== Rcbtb1, RCC1 and BTB domain-containing protein 1, Mus musculus ==

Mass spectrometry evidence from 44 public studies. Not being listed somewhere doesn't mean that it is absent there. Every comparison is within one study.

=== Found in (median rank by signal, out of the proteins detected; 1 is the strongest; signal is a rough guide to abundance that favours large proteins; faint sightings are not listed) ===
Hepa 1-6 cells [rank 1400 of 4500 (1 study)]
IMG microglial cells [rank 1900 of 8300 (1 study)]
CGR8 cells [rank 3500 of 6000 (1 study)]
small intestine [rank 3700 of 6000 (2 studies, 3400 to 4000)]
brain [rank 4200 of 7500 (3 studies, 4000 to 5800)]
embryonic cerebral cortex [rank 3500 of 5300 (1 study)]
CD8+ T cells [rank 4100 of 7100 (3 studies, 4100 to 4700)]
liver [rank 4600 of 7900 (3 studies, 2900 to 4900)]
tenocytes [rank 4100 of 6200 (1 study)]
kidney [rank 4400 of 6800 (1 study)]
embryonic fibroblasts [rank 5100 of 8800 (3 studies, 4400 to 6100)]
bone marrow-derived macrophages [rank 4800 of 7800 (1 study)]
hippocampus [rank 4700 of 7300 (2 studies, 4300 to 5100)]
lung fibroblasts [rank 4600 of 7100 (1 study)]
embryonic stem cells [rank 4700 of 7200 (3 studies, 4400 to 5400)]
pancreatic islets [rank 5100 of 8500 (2 studies, 4500 to 5800)]
spinal cord stem cell cultures [rank 4900 of 7700 (1 study)]
podocytes [rank 4800 of 7400 (1 study)]
B16-F10 cells [rank 4900 of 7400 (1 study)]
BV-2 cells [rank 5200 of 8100 (1 study)]
CD4+ T cells [rank 5000 of 7500 (2 studies, 4800 to 5200)]
forebrain [rank 5200 of 7600 (1 study)]
testis [rank 5900 of 9600 (2 studies)]
thalamus [rank 5800 of 8800 (1 study)]

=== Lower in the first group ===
B cells purified from lymph nodes of adult C57BL/6 mice | anti-IgM + anti-CD40 (40 h) vs naive | 5.7-fold (n=3)
B cells purified from lymph nodes of adult C57BL/6 mice | anti-IgM + anti-CD40 + IL-4 (40 h) vs naive | 1.5-fold (n=3)
mouse CD8 T cells activated and expanded in culture for 8 days | SGC-0946 vs DMSO | 1.6-fold (n=4)
EpCAM+ colonic epithelial cells sorted from distal colon of C57BL/6 mice | wild-type C. rodentium-attached cells (6 dpi) vs uninfected | 2.1-fold (n=3)
EpCAM+ colonic epithelial cells sorted from distal colon of C57BL/6 mice | CRM12 C. rodentium-attached cells (6 dpi) vs uninfected | 1.8-fold (n=3)
sorted male germ cells from mouse testis | zygotene vs leptotene spermatocytes | 2.8-fold (n=3)

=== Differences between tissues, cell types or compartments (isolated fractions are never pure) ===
Mus musculus | dorsal spinal cord vs dorsal root ganglia | 2.1-fold higher (n=6)